== LOC100789789 Alpha-1,4 glucan phosphorylase, Glycine max ==

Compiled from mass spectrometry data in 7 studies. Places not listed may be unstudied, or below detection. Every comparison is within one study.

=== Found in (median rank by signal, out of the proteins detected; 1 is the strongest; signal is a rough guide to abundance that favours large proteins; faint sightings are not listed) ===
- alternative protein food  no. 410 of 4300 (1 study)
- leaf  no. 300 of 1900 (3 studies, 270 to 1300)
- seed  no. 930 of 3500 (1 study)
- radicle  no. 1100 of 3100 (1 study)
- root  no. 2000 of 5500 (1 study)

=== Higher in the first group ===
- low phosphate vs high phosphate, in first trifoliate leaves of soybean (Williams 82) seedlings grown hydroponically: 2.2x (n=3)
- flooding (2 days) vs non-flooded, in wild type, in roots including hypocotyl of 4-day-old soybean seedlings, cultivar Enrei: 1.6x (n=3)